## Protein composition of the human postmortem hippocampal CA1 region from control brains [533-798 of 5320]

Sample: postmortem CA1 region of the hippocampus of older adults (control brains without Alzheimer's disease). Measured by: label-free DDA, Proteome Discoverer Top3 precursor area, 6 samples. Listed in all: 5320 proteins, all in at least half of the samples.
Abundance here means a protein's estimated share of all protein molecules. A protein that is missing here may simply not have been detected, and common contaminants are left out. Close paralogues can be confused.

NADH dehydrogenase [ubiquinone] 1 beta subcomplex subunit 7 (NDUFB7) [P17568]: 0.031%; Vesicle-associated membrane protein-associated protein A (VAPA) [Q9P0L0]: 0.031%; Auxilin (DNAJC6) [O75061]: 0.031%; Programmed cell death 6-interacting protein (PDCD6IP) [Q8WUM4]: 0.031%; Small ribosomal subunit protein uS15 (RPS13) [P62277]: 0.031%; NADH dehydrogenase [ubiquinone] 1 subunit C2 (NDUFC2) [O95298]: 0.031%; Guanine nucleotide-binding protein G(z) subunit alpha (GNAZ) [P19086]: 0.031%; Protein piccolo (PCLO) [Q9Y6V0]: 0.031%; Coactosin-like protein (COTL1) [Q14019]: 0.03%; Toll-interacting protein (TOLLIP) [Q9H0E2]: 0.03%; Cleavage stimulation factor subunit 1 (CSTF1) [Q05048]: 0.03%; Arf-GAP with GTPase, ANK repeat and PH domain-containing protein 2 (AGAP2) [Q99490]: 0.03%; Phenylalanine--tRNA ligase alpha subunit (FARSA) [Q9Y285]: 0.03%; Dolichyl-diphosphooligosaccharide--protein glycosyltransferase subunit 1 (RPN1) [P04843]: 0.03%; Aldo-keto reductase family 1 member B1 (AKR1B1) [P15121]: 0.03%; Triosephosphate isomerase (TPI1) [P60174]: 0.03%; Rho guanine nucleotide exchange factor 2 (ARHGEF2) [Q92974]: 0.03%; Exportin-7 (XPO7) [Q9UIA9]: 0.03%; Mitogen-activated protein kinase 3 (MAPK3) [P27361]: 0.03%; Lambda-crystallin homolog (CRYL1) [Q9Y2S2]: 0.03%; Reticulon-1 (RTN1) [Q16799]: 0.03%; Platelet-activating factor acetylhydrolase IB subunit alpha2 (PAFAH1B2) [P68402]: 0.03%.
Casein kinase II subunit alpha (CSNK2A1) [P68400]: 0.03%; Laminin subunit beta-2 (LAMB2) [P55268]: 0.03%; Serine/threonine-protein phosphatase 2A activator (PTPA) [Q15257]: 0.03%; Hsp90 co-chaperone Cdc37 (CDC37) [Q16543]: 0.03%; NADH dehydrogenase [ubiquinone] 1 alpha subcomplex subunit 7 (NDUFA7) [O95182]: 0.03%; Calnexin (CANX) [P27824]: 0.029%; 3-ketoacyl-CoA thiolase, peroxisomal (ACAA1) [P09110]: 0.029%; Spectrin beta chain, erythrocytic (SPTB) [P11277]: 0.029%; Uncharacterized protein KIAA0513 (KIAA0513) [O60268]: 0.029%; Small ribosomal subunit protein eS24 (RPS24) [P62847]: 0.029%; Small ribosomal subunit protein uS2 (RPSA) [P08865]: 0.029%; Large ribosomal subunit protein uL3 (RPL3) [P39023]: 0.029%; Coiled-coil and C2 domain-containing protein 1A (CC2D1A) [Q6P1N0]: 0.029%; Leucine-rich repeat LGI family member 3 (LGI3) [Q8N145]: 0.029%; Complement C4-A (C4A) [P0C0L4]: 0.029%; Large ribosomal subunit protein uL5 (RPL11) [P62913]: 0.029%; Calcium-binding and coiled-coil domain-containing protein 1 (CALCOCO1) [Q9P1Z2]: 0.029%; Ras-related protein Rap-1b (RAP1B) [P61224]: 0.029%; cAMP-dependent protein kinase type II-alpha regulatory subunit (PRKAR2A) [P13861]: 0.029%; Dual specificity mitogen-activated protein kinase kinase 1 (MAP2K1) [Q02750]: 0.028%; Ubiquitin carboxyl-terminal hydrolase 14 (USP14) [P54578]: 0.028%; DnaJ homolog subfamily C member 11 (DNAJC11) [Q9NVH1]: 0.028%.
Calcium/calmodulin-dependent protein kinase type II subunit delta (CAMK2D) [Q13557]: 0.028%; Elongation factor 1-alpha 2 (EEF1A2) [Q05639]: 0.028%; Protein PALS2 (PALS2) [Q9NZW5]: 0.028%; Heterogeneous nuclear ribonucleoproteins C1/C2 (HNRNPC) [P07910]: 0.028%; Eukaryotic translation initiation factor 4B (EIF4B) [P23588]: 0.028%; 2-oxoglutarate dehydrogenase-like, mitochondrial (OGDHL) [Q9ULD0]: 0.028%; Mitochondrial proton/calcium exchanger protein (LETM1) [O95202]: 0.028%; Succinate--CoA ligase [ADP-forming] subunit beta, mitochondrial (SUCLA2) [Q9P2R7]: 0.028%; Ubiquitin carboxyl-terminal hydrolase 9X (USP9X) [Q93008]: 0.028%; Protein kinase C gamma type (PRKCG) [P05129]: 0.028%; Non-POU domain-containing octamer-binding protein (NONO) [Q15233]: 0.028%; Serine/threonine-protein phosphatase 2A 55 kDa regulatory subunit B beta isoform (PPP2R2B) [Q00005]: 0.028%; Methylmalonate-semialdehyde/malonate-semialdehyde dehydrogenase [acylating], mitochondrial (ALDH6A1) [Q02252]: 0.028%; Large ribosomal subunit protein eL19 (RPL19) [P84098]: 0.028%; G-protein coupled receptor 37-like 1 (GPR37L1) [O60883]: 0.028%; Acyl-coenzyme A thioesterase MBLAC2 (MBLAC2) [Q68D91]: 0.027%; AP-3 complex subunit beta-2 (AP3B2) [Q13367]: 0.027%; Cell adhesion molecule 4 (CADM4) [Q8NFZ8]: 0.027%; Agrin (AGRN) [O00468]: 0.027%; Glucose-6-phosphate 1-dehydrogenase (G6PD) [P11413]: 0.027%; Choline transporter-like protein 2 (SLC44A2) [Q8IWA5]: 0.027%; NADP-dependent malic enzyme, mitochondrial (ME3) [Q16798]: 0.027%.
L-xylulose reductase (DCXR) [Q7Z4W1]: 0.027%; Neuronal pentraxin receptor (NPTXR) [O95502]: 0.027%; Glutamate receptor 2 (GRIA2) [P42262]: 0.027%; Basigin (BSG) [P35613]: 0.027%; Ras-related protein Rab-35 (RAB35) [Q15286]: 0.027%; Epsin-1 (EPN1) [Q9Y6I3]: 0.027%; Peptidyl-glycine alpha-amidating monooxygenase (PAM) [P19021]: 0.027%; Major prion protein (PRNP) [P04156]: 0.027%; Small ribosomal subunit protein uS11 (RPS14) [P62263]: 0.027%; Small ribosomal subunit protein eS28 (RPS28) [P62857]: 0.027%; Elongation factor 1-alpha 1 (EEF1A1) [P68104]: 0.027%; Translin (TSN) [Q15631]: 0.027%; U8 snoRNA-decapping enzyme (NUDT16) [Q96DE0]: 0.027%; AMP deaminase 2 (AMPD2) [Q01433]: 0.027%; Fatty acid-binding protein 5 (FABP5) [Q01469]: 0.027%; PRA1 family protein 3 (ARL6IP5) [O75915]: 0.027%; Septin-4 (SEPTIN4) [O43236]: 0.027%; Poly(rC)-binding protein 1 (PCBP1) [Q15365]: 0.027%; IQ motif and SEC7 domain-containing protein 2 (IQSEC2) [Q5JU85]: 0.027%; Phosphatidylinositol 4-kinase alpha (PI4KA) [P42356]: 0.027%; Ketosamine-3-kinase (FN3KRP) [Q9HA64]: 0.027%; Sorting nexin-3 (SNX3) [O60493]: 0.026%.
Large ribosomal subunit protein eL15 (RPL15) [P61313]: 0.026%; 14-3-3 protein beta/alpha (YWHAB) [P31946]: 0.026%; MICOS complex subunit MIC25 (CHCHD6) [Q9BRQ6]: 0.026%; Transmembrane and coiled-coil domains protein 1 (TMCC1) [O94876]: 0.026%; NADH dehydrogenase [ubiquinone] 1 beta subcomplex subunit 9 (NDUFB9) [Q9Y6M9]: 0.026%; Bifunctional purine biosynthesis protein ATIC (ATIC) [P31939]: 0.026%; Glycine--tRNA ligase (GARS1) [P41250]: 0.026%; Glia maturation factor beta (GMFB) [P60983]: 0.026%; Cytosolic 10-formyltetrahydrofolate dehydrogenase (ALDH1L1) [O75891]: 0.026%; Hypoxia up-regulated protein 1 (HYOU1) [Q9Y4L1]: 0.026%; Serine/threonine-protein kinase mTOR (MTOR) [P42345]: 0.026%; Ganglioside-induced differentiation-associated protein 1 (GDAP1) [Q8TB36]: 0.026%; Large ribosomal subunit protein mL53 (MRPL53) [Q96EL3]: 0.026%; Obg-like ATPase 1 (OLA1) [Q9NTK5]: 0.026%; Vesicle-associated membrane protein-associated protein B/C (VAPB) [O95292]: 0.026%; TBC1 domain family member 10B (TBC1D10B) [Q4KMP7]: 0.026%; Very-long-chain (3R)-3-hydroxyacyl-CoA dehydratase 3 (HACD3) [Q9P035]: 0.026%; Guanine nucleotide-binding protein subunit alpha-13 (GNA13) [Q14344]: 0.025%; COP9 signalosome complex subunit 1 (GPS1) [Q13098]: 0.025%; Tubulin-folding cofactor B (TBCB) [Q99426]: 0.025%; Laminin subunit gamma-1 (LAMC1) [P11047]: 0.025%; Ras GTPase-activating-like protein IQGAP1 (IQGAP1) [P46940]: 0.025%.
DNA-dependent protein kinase catalytic subunit (PRKDC) [P78527]: 0.025%; Synaptic vesicle glycoprotein 2B (SV2B) [Q7L1I2]: 0.025%; cAMP-dependent protein kinase catalytic subunit beta (PRKACB) [P22694]: 0.025%; Extended synaptotagmin-1 (ESYT1) [Q9BSJ8]: 0.025%; GTP:AMP phosphotransferase AK3, mitochondrial (AK3) [Q9UIJ7]: 0.025%; LIM and SH3 domain protein 1 (LASP1) [Q14847]: 0.025%; Microtubule-actin cross-linking factor 1, isoforms 1/2/3/4/5 (MACF1) [Q9UPN3]: 0.025%; DNA damage-binding protein 1 (DDB1) [Q16531]: 0.025%; WD repeat-containing protein 47 (WDR47) [O94967]: 0.025%; Misshapen-like kinase 1 (MINK1) [Q8N4C8]: 0.025%; Vesicle-trafficking protein SEC22b (SEC22B) [O75396]: 0.025%; Microtubule-associated protein RP/EB family member 2 (MAPRE2) [Q15555]: 0.025%; WD repeat-containing protein 37 (WDR37) [Q9Y2I8]: 0.025%; NADH dehydrogenase [ubiquinone] flavoprotein 2, mitochondrial (NDUFV2) [P19404]: 0.025%; Fibronectin (FN1) [P02751]: 0.025%; Nuclear ubiquitous casein and cyclin-dependent kinase substrate 1 (NUCKS1) [Q9H1E3]: 0.025%; Gephyrin (GPHN) [Q9NQX3]: 0.025%; Calmodulin-regulated spectrin-associated protein 3 (CAMSAP3) [Q9P1Y5]: 0.025%; Bifunctional phosphoribosylaminoimidazole carboxylase/phosphoribosylaminoimidazole succinocarboxamide synthetase (PAICS) [P22234]: 0.024%; Dynactin subunit 2 (DCTN2) [Q13561]: 0.024%; NAD kinase 2, mitochondrial (NADK2) [Q4G0N4]: 0.024%; Glutathione synthetase (GSS) [P48637]: 0.024%.
Small ribosomal subunit protein uS9 (RPS16) [P62249]: 0.024%; Growth factor receptor-bound protein 2 (GRB2) [P62993]: 0.024%; Actin-related protein 3B (ACTR3B) [Q9P1U1]: 0.024%; Heat shock 70 kDa protein 4L (HSPA4L) [O95757]: 0.024%; Large ribosomal subunit protein eL20 (RPL18A) [Q02543]: 0.024%; Large ribosomal subunit protein eL31 (RPL31) [P62899]: 0.024%; Ras-related protein Rab-14 (RAB14) [P61106]: 0.024%; Tubulin polymerization-promoting protein family member 3 (TPPP3) [Q9BW30]: 0.024%; ADP-ribosylation factor-like protein 8B (ARL8B) [Q9NVJ2]: 0.024%; Phosphatidylinositol 5-phosphate 4-kinase type-2 gamma (PIP4K2C) [Q8TBX8]: 0.024%; Dystonin (DST) [Q03001]: 0.024%; Histone H2A type 2-B (H2AC21) [Q8IUE6]: 0.024%; CYFIP-related Rac1 interactor B (CYRIB) [Q9NUQ9]: 0.024%; F-actin-capping protein subunit alpha-1 (CAPZA1) [P52907]: 0.024%; Huntingtin-interacting protein 1-related protein (HIP1R) [O75146]: 0.024%; Aldo-keto reductase family 1 member A1 (AKR1A1) [P14550]: 0.024%; Actin-related protein 2/3 complex subunit 1A (ARPC1A) [Q92747]: 0.024%; Cyclin-dependent kinase 5 (CDK5) [Q00535]: 0.024%; Protein phosphatase 1E (PPM1E) [Q8WY54]: 0.024%; Kinesin heavy chain isoform 5C (KIF5C) [O60282]: 0.024%; Peroxiredoxin-1 (PRDX1) [Q06830]: 0.024%; Amine oxidase [flavin-containing] A (MAOA) [P21397]: 0.023%.
Adenylate kinase 4, mitochondrial (AK4) [P27144]: 0.023%; Protein phosphatase 1 regulatory subunit 12A (PPP1R12A) [O14974]: 0.023%; EF-hand domain-containing protein D2 (EFHD2) [Q96C19]: 0.023%; Large ribosomal subunit protein eL33 (RPL35A) [P18077]: 0.023%; AP2-associated protein kinase 1 (AAK1) [Q2M2I8]: 0.023%; ATP synthase F(1) complex subunit epsilon, mitochondrial (ATP5F1E) [P56381]: 0.023%; Annexin A11 (ANXA11) [P50995]: 0.023%; DNA-directed RNA polymerase II subunit RPB2 (POLR2B) [P30876]: 0.023%; Ras-related protein Rab-24 (RAB24) [Q969Q5]: 0.023%; Four and a half LIM domains protein 1 (FHL1) [Q13642]: 0.023%; Kinesin-like protein KIF1A (KIF1A) [Q12756]: 0.023%; V-type proton ATPase subunit F (ATP6V1F) [Q16864]: 0.023%; Leukocyte surface antigen CD47 (CD47) [Q08722]: 0.023%; Tubulin beta-2B chain (TUBB2B) [Q9BVA1]: 0.022%; Rap guanine nucleotide exchange factor 2 (RAPGEF2) [Q9Y4G8]: 0.022%; Coatomer subunit alpha (COPA) [P53621]: 0.022%; Proteasome subunit alpha type-1 (PSMA1) [P25786]: 0.022%; Ubiquitin carboxyl-terminal hydrolase 47 (USP47) [Q96K76]: 0.022%; Quinone oxidoreductase (CRYZ) [Q08257]: 0.022%; 26S proteasome regulatory subunit 10B (PSMC6) [P62333]: 0.022%; Tropomyosin alpha-4 chain (TPM4) [P67936]: 0.022%; NADH dehydrogenase [ubiquinone] iron-sulfur protein 8, mitochondrial (NDUFS8) [O00217]: 0.022%.
Choline transporter-like protein 1 (SLC44A1) [Q8WWI5]: 0.022%; BTB/POZ domain-containing protein KCTD12 (KCTD12) [Q96CX2]: 0.022%; Platelet-activating factor acetylhydrolase IB subunit beta (PAFAH1B1) [P43034]: 0.022%; Small ribosomal subunit protein eS1 (RPS3A) [P61247]: 0.022%; 26S proteasome regulatory subunit 8 (PSMC5) [P62195]: 0.022%; Reticulocalbin-2 (RCN2) [Q14257]: 0.022%; Retinol-binding protein 4 (RBP4) [P02753]: 0.022%; Calcium uptake protein 3, mitochondrial (MICU3) [Q86XE3]: 0.022%; Adenylyl cyclase-associated protein 1 (CAP1) [Q01518]: 0.022%; Pyridoxine-5'-phosphate oxidase (PNPO) [Q9NVS9]: 0.022%; Syntaxin-binding protein 5-like (STXBP5L) [Q9Y2K9]: 0.022%; (E3-independent) E2 ubiquitin-conjugating enzyme (UBE2O) [Q9C0C9]: 0.022%; G protein-regulated inducer of neurite outgrowth 1 (GPRIN1) [Q7Z2K8]: 0.022%; Mitochondrial import receptor subunit TOM70 (TOMM70) [O94826]: 0.022%; Acylphosphatase-2 (ACYP2) [P14621]: 0.022%; Heterogeneous nuclear ribonucleoprotein U-like protein 2 (HNRNPUL2) [Q1KMD3]: 0.022%; Glutamate decarboxylase 2 (GAD2) [Q05329]: 0.022%; Alpha-1-syntrophin (SNTA1) [Q13424]: 0.022%; Histone H2AX (H2AX) [P16104]: 0.022%; Eukaryotic translation initiation factor 4 gamma 1 (EIF4G1) [Q04637]: 0.022%; Myelin P2 protein (PMP2) [P02689]: 0.022%; Tubulin alpha-8 chain (TUBA8) [Q9NY65]: 0.021%.
2-iminobutanoate/2-iminopropanoate deaminase (RIDA) [P52758]: 0.021%; cAMP-dependent protein kinase type I-alpha regulatory subunit (PRKAR1A) [P10644]: 0.021%; X-ray repair cross-complementing protein 6 (XRCC6) [P12956]: 0.021%; Intersectin-1 (ITSN1) [Q15811]: 0.021%; Carboxymethylenebutenolidase homolog (CMBL) [Q96DG6]: 0.021%; Proteasome subunit beta type-6 (PSMB6) [P28072]: 0.021%; Alpha-centractin (ACTR1A) [P61163]: 0.021%; Septin-11 (SEPTIN11) [Q9NVA2]: 0.021%; FERM, ARHGEF and pleckstrin domain-containing protein 1 (FARP1) [Q9Y4F1]: 0.021%; Myc box-dependent-interacting protein 1 (BIN1) [O00499]: 0.021%; UDP-N-acetylglucosamine--peptide N-acetylglucosaminyltransferase 110 kDa subunit (OGT) [O15294]: 0.021%; Lactoylglutathione lyase (GLO1) [Q04760]: 0.021%; CD44 antigen (CD44) [P16070]: 0.021%; Hepatic and glial cell adhesion molecule (HEPACAM) [Q14CZ8]: 0.021%; Synaptotagmin-1 (SYT1) [P21579]: 0.021%; Xaa-Pro dipeptidase (PEPD) [P12955]: 0.021%; Calcyphosin (CAPS) [Q13938]: 0.021%; Small ribosomal subunit protein uS8 (RPS15A) [P62244]: 0.021%; Large ribosomal subunit protein uL29 (RPL35) [P42766]: 0.021%; 26S proteasome non-ATPase regulatory subunit 6 (PSMD6) [Q15008]: 0.021%; Ly-6/neurotoxin-like protein 1 (LYNX1) [P0DP58]: 0.021%; S-adenosylmethionine synthase isoform type-2 (MAT2A) [P31153]: 0.021%.
DnaJ homolog subfamily C member 7 (DNAJC7) [Q99615]: 0.021%; Proline-rich transmembrane protein 2 (PRRT2) [Q7Z6L0]: 0.021%; Fibrinogen gamma chain (FGG) [P02679]: 0.021%; Putative hydrolase DDAH2 (DDAH2) [O95865]: 0.021%; SH3-containing GRB2-like protein 3-interacting protein 1 (SGIP1) [Q9BQI5]: 0.021%; Membrane-associated progesterone receptor component 1 (PGRMC1) [O00264]: 0.021%; 14-3-3 protein eta (YWHAH) [Q04917]: 0.021%; Glucosidase 2 subunit beta (PRKCSH) [P14314]: 0.021%; SLIT-ROBO Rho GTPase-activating protein 3 (SRGAP3) [O43295]: 0.021%; Plasma membrane calcium-transporting ATPase 3 (ATP2B3) [Q16720]: 0.02%; F-box only protein 2 (FBXO2) [Q9UK22]: 0.02%; Gamma-soluble NSF attachment protein (NAPG) [Q99747]: 0.02%; Collagen alpha-1(I) chain (COL1A1) [P02452]: 0.02%; Vacuolar protein sorting-associated protein 26B (VPS26B) [Q4G0F5]: 0.02%; LIM and calponin homology domains-containing protein 1 (LIMCH1) [Q9UPQ0]: 0.02%; 14 kDa phosphohistidine phosphatase (PHPT1) [Q9NRX4]: 0.02%; Phosphatase and actin regulator 1 (PHACTR1) [Q9C0D0]: 0.02%; ADP-ribosylation factor GTPase-activating protein 1 (ARFGAP1) [Q8N6T3]: 0.02%; Cystatin-C (CST3) [P01034]: 0.02%; Transmembrane protein 163 (TMEM163) [Q8TC26]: 0.02%; Cadherin-13 (CDH13) [P55290]: 0.02%; Rho guanine nucleotide exchange factor 12 (ARHGEF12) [Q9NZN5]: 0.02%.
Neurobeachin (NBEA) [Q8NFP9]: 0.02%; Diphosphoinositol polyphosphate phosphohydrolase 1 (NUDT3) [O95989]: 0.02%; 26S proteasome regulatory subunit 7 (PSMC2) [P35998]: 0.02%; Annexin A1 (ANXA1) [P04083]: 0.02%; Serine/threonine-protein kinase MRCK beta (CDC42BPB) [Q9Y5S2]: 0.02%; Alpha-1-antichymotrypsin (SERPINA3) [P01011]: 0.02%; Carbonic anhydrase 1 (CA1) [P00915]: 0.02%; 6-phosphogluconolactonase (PGLS) [O95336]: 0.02%; Eukaryotic translation initiation factor 5B (EIF5B) [O60841]: 0.02%; NCK-interacting protein with SH3 domain (NCKIPSD) [Q9NZQ3]: 0.02%; Small ribosomal subunit protein eS19 (RPS19) [P39019]: 0.02%; Protein disulfide-isomerase (P4HB) [P07237]: 0.02%; Electron transfer flavoprotein-ubiquinone oxidoreductase, mitochondrial (ETFDH) [Q16134]: 0.02%; Golgi-associated PDZ and coiled-coil motif-containing protein (GOPC) [Q9HD26]: 0.02%; 5'-nucleotidase domain-containing protein 3 (NT5DC3) [Q86UY8]: 0.02%; Guanine nucleotide-binding protein-like 1 (GNL1) [P36915]: 0.02%; NAD(P) transhydrogenase, mitochondrial (NNT) [Q13423]: 0.02%; Cytochrome b-c1 complex subunit 7 (UQCRB) [P14927]: 0.02%; Pyruvate dehydrogenase protein X component, mitochondrial (PDHX) [O00330]: 0.02%; ATP synthase peripheral stalk subunit b, mitochondrial (ATP5PB) [P24539]: 0.02%; BDNF/NT-3 growth factors receptor (NTRK2) [Q16620]: 0.02%; GTPase KRas (KRAS) [P01116]: 0.02%.
Protein-arginine deiminase type-2 (PADI2) [Q9Y2J8]: 0.02%; Glyoxylate reductase/hydroxypyruvate reductase (GRHPR) [Q9UBQ7]: 0.02%.